CBL-interacting serine/threonine-protein kinase 9 (CIPK9) in Arabidopsis thaliana [Q9MAM1]

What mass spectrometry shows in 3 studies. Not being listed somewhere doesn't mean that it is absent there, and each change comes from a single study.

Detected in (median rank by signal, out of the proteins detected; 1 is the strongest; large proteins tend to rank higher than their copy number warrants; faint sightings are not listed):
- whole plant  no. 6500 of 10000 (1 study)

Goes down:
- Arabidopsis thaliana plants | nitrogen starvation vs control with nitrogen, in atg7 knockout | quantified only in atg7 control (n=4)

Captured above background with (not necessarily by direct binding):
- streptavidin pull-downs of biotinylated proteins from 4-day-old Arabidopsis thaliana seedlings | PNET1-TurboID pull-down vs wild type | quantified only in PNET1-TurboID (n=2)